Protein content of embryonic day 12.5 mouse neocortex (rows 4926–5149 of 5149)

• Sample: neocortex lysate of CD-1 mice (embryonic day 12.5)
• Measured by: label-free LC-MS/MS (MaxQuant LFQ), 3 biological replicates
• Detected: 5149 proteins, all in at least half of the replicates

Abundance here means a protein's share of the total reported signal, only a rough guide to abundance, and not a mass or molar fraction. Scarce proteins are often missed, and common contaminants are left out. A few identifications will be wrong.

• Sap30l [Q5SQF8]: 4.3 ppm
• Sh3pxd2a [O89032]: 4.3 ppm
• Vamp4 [O70480]: 4.3 ppm
• Aamdc [Q8R0P4]: 4.3 ppm
• Ice1 [E9Q286]: 4.3 ppm
• Cenpp [Q9CZ92]: 4.3 ppm
• Capn7 [Q9R1S8]: 4.2 ppm
• Rxrb [P28704]: 4.2 ppm
• Znf516 [Q7TSH3]: 4.2 ppm
• Limk1 [P53668]: 4.2 ppm
• Ferry3 [Q91YN0]: 4.2 ppm
• Pik3cb [Q8BTI9]: 4.2 ppm
• Fam117b [Q3U3E2]: 4.2 ppm
• Mrrf [Q9D6S7]: 4.1 ppm
• Cep57 [Q8CEE0]: 4.1 ppm
• Gsdme [Q9Z2D3]: 4.1 ppm
• Abcb7 [Q61102]: 4.1 ppm
• Uap1l1 [Q3TW96]: 4.1 ppm
• Ankrd52 [Q8BTI7]: 4.1 ppm
• Isca1 [Q9D924]: 4.1 ppm
• Uncharacterized protein C3orf38 homolog (Q3TTL0): 4.1 ppm
• B2m [P01887]: 4.1 ppm
• Cab39l [Q9DB16]: 4 ppm
• Cep192 [E9Q4Y4]: 4 ppm
• Uxt [Q9WTZ0]: 4 ppm
• Kdm1b [Q8CIG3]: 4 ppm
• Supt20h [Q7TT00]: 4 ppm
• Igsf21 [Q7TNR6]: 4 ppm
• Dxo [O70348]: 4 ppm
• Apc2 [Q9Z1K7]: 4 ppm
• Tnip1 [Q9WUU8]: 3.9 ppm
• Prkd1 [Q62101]: 3.9 ppm
• Ccm2 [Q8K2Y9]: 3.9 ppm
• Prmt7 [Q922X9]: 3.9 ppm
• Stk25 [Q9Z2W1]: 3.9 ppm
• Ift57 [Q8BXG3]: 3.9 ppm
• Rab8b [P61028]: 3.9 ppm
• C9orf72 [Q6DFW0]: 3.9 ppm
• Tbc1d10a [P58802]: 3.9 ppm
• Acd [Q5EE38]: 3.9 ppm
• Ndufa11 [Q9D8B4]: 3.8 ppm
• Taf12 [Q8VE65]: 3.8 ppm
• Auts2 [A0A087WPF7]: 3.8 ppm
• Ercc3 [P49135]: 3.8 ppm
• Aebp2 [Q9Z248]: 3.8 ppm
• Vezt [D3Z4E6]: 3.8 ppm
• Trub1 [Q8C0D0]: 3.8 ppm
• Dmwd [Q08274]: 3.8 ppm
• Nptn [P97300]: 3.8 ppm
• Cdyl [Q9WTK2]: 3.8 ppm
• Mllt3 [A2AM29]: 3.8 ppm
• Tyw3 [Q8BSA9]: 3.8 ppm
• Fbxo10 [Q7TQF2]: 3.8 ppm
• Traf4 [Q61382]: 3.8 ppm
• Stxbp5 [Q8K400]: 3.8 ppm
• Dmxl1 [Q6PNC0]: 3.7 ppm
• Nek3 [Q9R0A5]: 3.7 ppm
• Ankrd49 [Q8VE42]: 3.7 ppm
• Pknox1 [O70477]: 3.7 ppm
• Lto1 [Q8CH62]: 3.7 ppm
• Ccnd1 [P25322]: 3.7 ppm
• Pycard [Q9EPB4]: 3.7 ppm
• Trmt10c [Q3UFY8]: 3.7 ppm
• Nedd9 [O35177]: 3.7 ppm
• Mmrn2 [A6H6E2]: 3.7 ppm
• Syt1 [P46096]: 3.6 ppm
• Ccdc47 [Q9D024]: 3.6 ppm
• Arfgef3 [Q3UGY8]: 3.6 ppm
• Lrrn1 [Q61809]: 3.6 ppm
• Gon4l [Q9DB00]: 3.6 ppm
• 2410004B18Rik [Q9CWU4]: 3.6 ppm
• Cpt2 [P52825]: 3.6 ppm
• Ddx10 [Q80Y44]: 3.6 ppm
• Tmem35a [Q9D328]: 3.6 ppm
• Abat [P61922]: 3.6 ppm
• Magee2 [Q52KG3]: 3.6 ppm
• Nrbp2 [Q91V36]: 3.6 ppm
• Poc5 [Q9DBS8]: 3.6 ppm
• Kiaa0319l [Q8K135]: 3.5 ppm
• Rbm12b1 [Q80YR9]: 3.5 ppm
• Sel1l [Q9Z2G6]: 3.5 ppm
• Znf771 [Q8BJ90]: 3.5 ppm
• Plod2 [Q9R0B9]: 3.5 ppm
• Thap12 [Q9CUX1]: 3.5 ppm
• Hdhd3 [Q9CYW4]: 3.5 ppm
• Celsr3 [A0A1L1SUG9]: 3.4 ppm
• Zmynd11 [Q8R5C8]: 3.4 ppm
• Coq9 [Q8K1Z0]: 3.4 ppm
• Kiaa1671 [Q8BRV5]: 3.4 ppm
• UPF0415 protein C7orf25 homolog (Q91WD4): 3.4 ppm
• Naga [Q9QWR8]: 3.4 ppm
• Anln [Q8K298]: 3.4 ppm
• Tmco6 [Q8BQX5]: 3.4 ppm
• Mindy3 [Q9CV28]: 3.4 ppm
• Dpp7 [Q9ET22]: 3.4 ppm
• Jagn1 [Q5XKN4]: 3.4 ppm
• Nfkbib [Q60778]: 3.4 ppm
• Arid3a [Q62431]: 3.4 ppm
• Rc3h2 [P0C090]: 3.3 ppm
• Lbh [Q9CX60]: 3.3 ppm
• Pxk [Q8BX57]: 3.3 ppm
• Nek4 [Q9Z1J2]: 3.3 ppm
• Anapc16 [Q9CPV2]: 3.3 ppm
• Mospd2 [Q9CWP6]: 3.3 ppm
• Parvb [Q9ES46]: 3.3 ppm
• Ndor1 [A2AI05]: 3.3 ppm
• Fam114a1 [Q9D281]: 3.3 ppm
• Supt3 [Q8BVY4]: 3.3 ppm
• Mtss2 [Q6P9S0]: 3.3 ppm
• Syt7 [Q9R0N7]: 3.3 ppm
• Pdzrn3 [Q69ZS0]: 3.3 ppm
• Dnaaf2 [Q8BPI1]: 3.2 ppm
• Snx29 [Q9D3S3]: 3.2 ppm
• Srgap1 [Q91Z69]: 3.2 ppm
• Tpd52 [Q62393]: 3.2 ppm
• L2hgdh [Q91YP0]: 3.2 ppm
• Podxl2 [Q8CAE9]: 3.2 ppm
• Atp1b1 [P14094]: 3.2 ppm
• Znf8 [Q8BGV5]: 3.2 ppm
• Atp8a1 [P70704]: 3.1 ppm
• Syn2 [Q64332]: 3.1 ppm
• Sephs2 [P97364]: 3.1 ppm
• Dennd5a [Q6PAL8]: 3.1 ppm
• Arnt2 [Q61324]: 3.1 ppm
• Isoc2a [P85094]: 3.1 ppm
• Gnai1 [B2RSH2]: 3.1 ppm
• Ehd2 [Q8BH64]: 3.1 ppm
• Pwwp2a [Q69Z61]: 3 ppm
• Mief1 [Q8BGV8]: 3 ppm
• Vps13d [B1ART1]: 3 ppm
• Cdk16 [Q04735]: 3 ppm
• Pou2f3 [P31362]: 3 ppm
• Endog [O08600]: 3 ppm
• Kiaa0513 [Q8R0A7]: 3 ppm
• Phf23 [Q8BSN5]: 3 ppm
• Gpam [Q61586]: 2.9 ppm
• Adgrl3 [D3YU23]: 2.9 ppm
• Mpp3 [O88910]: 2.9 ppm
• Mettl2 [Q8BMK1]: 2.9 ppm
• D3Ertd751e [Q8BGN2]: 2.9 ppm
• Szrd1 [Q6NXN1]: 2.9 ppm
• Msl1 [Q6PDM1]: 2.9 ppm
• Cdca5 [Q9CPY3]: 2.9 ppm
• Pex39 [Q9D727]: 2.8 ppm
• Fyco1 [Q8VDC1]: 2.8 ppm
• Abhd10 [Q6PE15]: 2.8 ppm
• Mif4gd [Q3UBZ5]: 2.8 ppm
• Trim26 [Q99PN3]: 2.8 ppm
• Yae1d1 [Q9DAY6]: 2.8 ppm
• Tenm3 [Q9WTS6]: 2.8 ppm
• Bcs1l [Q9CZP5]: 2.8 ppm
• Kazn [Q69ZS8]: 2.7 ppm
• Txndc16 [Q7TN22]: 2.7 ppm
• Aven [Q9D9K3]: 2.7 ppm
• Cyth1 [Q9QX11]: 2.7 ppm
• N4bp1 [Q6A037]: 2.6 ppm
• Lats1 [Q8BYR2]: 2.6 ppm
• Fut11 [Q8BHC9]: 2.6 ppm
• Tab2 [Q99K90]: 2.6 ppm
• Mapk8ip1 [Q9WVI9]: 2.6 ppm
• Dalrd3 [Q6PJN8]: 2.6 ppm
• Cecr2 [E9Q2Z1]: 2.6 ppm
• Mars2 [Q499X9]: 2.5 ppm
• Ccdc174 [Q3U155]: 2.5 ppm
• Arsa [P50428]: 2.5 ppm
• Tor2a [Q8R1J9]: 2.5 ppm
• Znf106 [O88466]: 2.5 ppm
• Znhit6 [Q3UFB2]: 2.5 ppm
• Prr3 [Q811B5]: 2.5 ppm
• Sptb [P15508]: 2.5 ppm
• Capn1 [O35350]: 2.5 ppm
• Gprasp2 [Q8BUY8]: 2.4 ppm
• Gfer [P56213]: 2.4 ppm
• Cep350 [E9Q309]: 2.4 ppm
• Tcf3 [P15806]: 2.4 ppm
• Kat6a [Q8BZ21]: 2.4 ppm
• Evi5 [P97366]: 2.4 ppm
• Ddhd2 [Q80Y98]: 2.4 ppm
• Trim67 [Q505D9]: 2.4 ppm
• Aen [Q9CZI9]: 2.3 ppm
• Gria2 [E9QKC0]: 2.3 ppm
• Chl1 [P70232]: 2.3 ppm
• Rap2a [Q80ZJ1]: 2.3 ppm
• Cdkn2c [Q60772]: 2.3 ppm
• Rlf [E9Q532]: 2.3 ppm
• Pam16 [Q9CQV1]: 2.3 ppm
• Sh3rf1 [Q69ZI1]: 2.2 ppm
• Aagab [Q8R2R3]: 2.2 ppm
• Ppp2r3c [Q9JK24]: 2.2 ppm
• Wdtc1 [Q80ZK9]: 2.2 ppm
• Faap100 [A2ACJ2]: 2.2 ppm
• Aldh1l1 [Q8R0Y6]: 2.2 ppm
• Agtpbp1 [Q641K1]: 2.2 ppm
• Krit1 [Q6S5J6]: 2.1 ppm
• Ncam2 [O35136]: 2.1 ppm
• Acsf3 [Q3URE1]: 2.1 ppm
• Slc25a17 [O70579]: 2.1 ppm
• Crcp [O35427]: 2.1 ppm
• Znf511 [Q6P0X2]: 2 ppm
• Cntn1 [P12960]: 2 ppm
• Dync1i1 [O88485]: 2 ppm
• Usp29 [Q9ES63]: 2 ppm
• Ap4b1 [Q9WV76]: 1.9 ppm
• Rnf34 [Q99KR6]: 1.9 ppm
• Mblac2 [Q8BL86]: 1.9 ppm
• Retreg2 [Q6NS82]: 1.9 ppm
• Akap11 [E9Q777]: 1.9 ppm
• Itih3 [Q61704]: 1.9 ppm
• Gatad1 [Q920S3]: 1.9 ppm
• Tmem259 [Q8CIV2]: 1.8 ppm
• Mgat5 [Q8R4G6]: 1.8 ppm
• Rbm28 [Q8CGC6]: 1.8 ppm
• Lsm11 [Q8BUV6]: 1.7 ppm
• Sharpin [Q91WA6]: 1.7 ppm
• Ap5b1 [Q3TAP4]: 1.7 ppm
• Golt1b [Q9CR60]: 1.7 ppm
• Kansl3 [A2RSY1]: 1.6 ppm
• Clptm1l [Q8BXA5]: 1.5 ppm
• Sp3 [O70494]: 1.4 ppm
• Cdca2 [Q14B71]: 1.2 ppm
• Tubgcp5 [Q8BKN5]: 1.2 ppm
• Ank1 [Q02357]: 1.2 ppm
• Raet1d/Raet1e/Raet1c/… [Q9JI58]: 1.2 ppm
• Fry [E9Q8I9]: 0.39 ppm